**aceE Pyruvate dehydrogenase E1 component, Mycobacterium tuberculosis**

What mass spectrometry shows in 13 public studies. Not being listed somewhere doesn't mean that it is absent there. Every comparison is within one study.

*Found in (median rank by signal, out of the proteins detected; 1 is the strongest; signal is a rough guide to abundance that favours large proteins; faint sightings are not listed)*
cultured cells	rank 110 of 2000 (11 studies, middle half 50 to 260)

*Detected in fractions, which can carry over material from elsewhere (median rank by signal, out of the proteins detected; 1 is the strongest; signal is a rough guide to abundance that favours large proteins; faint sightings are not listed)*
cultured cells, inner membrane domain	rank 83 of 570 (1 study)
cultured cells, culture medium	rank 130 of 760 (2 studies)